== Lancl3, LanC-like protein 3 in Mus musculus [Q8CD19] ==

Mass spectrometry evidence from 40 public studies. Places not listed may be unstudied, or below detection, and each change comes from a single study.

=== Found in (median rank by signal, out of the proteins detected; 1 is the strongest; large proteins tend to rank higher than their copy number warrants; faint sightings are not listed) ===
* NIH-3T3 cells: no. 2700 of 6800 (1 study)
* thoracic aorta: no. 3000 of 7900 (1 study)
* primary neurons: no. 3400 of 9200 (1 study)
* cortex: no. 2900 of 6700 (1 study)
* hypothalamus: no. 3400 of 7100 (2 studies, 3300 to 3400)
* midbrain: no. 3000 of 5100 (1 study)
* nucleus accumbens: no. 3500 of 5400 (1 study)
* striatum: no. 3500 of 5100 (1 study)
* hippocampus: no. 4200 of 7100 (4 studies, 2500 to 5700)
* C2C12 cells: no. 4400 of 7200 (1 study)
* sciatic nerve: no. 4400 of 7000 (3 studies, 3000 to 4400)
* ovary: no. 4700 of 7900 (1 study)
* cerebellum: no. 4400 of 6900 (3 studies, 4100 to 4500)
* CD8+ T cells: no. 4800 of 7900 (1 study)
* dorsal root ganglion: no. 5100 of 8800 (2 studies, 3900 to 6400)
* embryonic fibroblasts: no. 4900 of 8000 (2 studies, 4100 to 5800)
* brain: no. 4600 of 6800 (6 studies, 4000 to 5600)
* testis: no. 5300 of 8400 (1 study)
* cerebral cortex: no. 5600 of 8600 (1 study)
* pancreatic islets: no. 5600 of 8500 (2 studies)
* thalamus: no. 6100 of 8800 (1 study)

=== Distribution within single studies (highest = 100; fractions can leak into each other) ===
* sciatic nerve 100, dorsal root ganglion 68, dorsal spinal cord 50

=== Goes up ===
* C2C12 mouse myotubes | T-cadherin siRNA vs control siRNA | 2.1x (n=4)
* primary CD4+ T cells from mice transduced with an empty vector | CD3/CD28 activation for 24 h vs non-stimulated, empty vector | 3.8x (n=4)
* primary CD4+ T cells from mice transduced with an empty vector | CD3/CD28 activation for 48 h vs non-stimulated, empty vector | 2.7x (n=4)
* mouse MBEC4 brain microvascular endothelial cells | low arginine vs normal arginine medium, both with DMSO | 1.9x (n=3)
* mouse MBEC4 brain microvascular endothelial cells | low arginine vs normal arginine medium, both with GCN2iB | 1.7x (n=3)
* sciatic nerve of C57BL/6J mice | 14-week-old vs 4-week-old females | 1.6x (n=3)

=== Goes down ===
* sciatic nerve of 4-week-old female mice | spared nerve injury vs sham surgery, 14 days after | 2x (n=5)
* sciatic nerve of 4-week-old male mice | spared nerve injury vs sham surgery, 14 days after | 3.2x (n=6)
* superior mesenteric artery of 14-week-old mice | smooth muscle-specific LRP1 knockout vs wild type | quantified only in wild type (n=4)
* in vitro polarised CD4+ T cells from spleen and lymph nodes of mice | HDAC1 knockout vs wild type, under classical Th2 polarisation | 2.1x (n=4)

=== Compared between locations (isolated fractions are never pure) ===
* mouse neural stem cells | nucleus vs whole cell input | quantified only in whole cell input (n=4)